# Folate species in human K562 cells after eight days in low-folate medium

Human K562 erythroleukemia cells were cultured for eight days in medium with 100 nM folic acid. They were compared with cells kept throughout in 2,000 nM folic acid, and all cultures were harvested together. Folate cofactors carry one-carbon units for nucleotide synthesis and the methionine cycle. Polyglutamate tails were removed enzymatically before measurement.

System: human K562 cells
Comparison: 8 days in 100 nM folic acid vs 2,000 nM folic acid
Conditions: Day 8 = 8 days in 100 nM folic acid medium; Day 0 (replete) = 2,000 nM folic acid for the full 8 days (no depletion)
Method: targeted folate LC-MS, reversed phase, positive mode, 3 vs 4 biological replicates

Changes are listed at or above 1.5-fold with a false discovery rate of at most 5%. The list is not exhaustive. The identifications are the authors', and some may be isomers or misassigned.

Of 6 compounds tested, none was higher and 5 lower in “Day 8” than in “Day 0 (replete)”.

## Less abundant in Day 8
name,fold change,same direction in
Folic acid,6.4×,3/3
5-Methyltetrahydrofolate,6.1×,3/3
10-Formyltetrahydrofolate,2.9×,3/3
"5,10-Methylenetetrahydrofolate",2.8×,3/3
Tetrahydrofolate,2.7×,3/3

After eight days, 5-methyltetrahydrofolate had fallen about as sharply as folic acid itself, roughly sixfold. The formyl and methylene one-carbon carriers and tetrahydrofolate fell about threefold.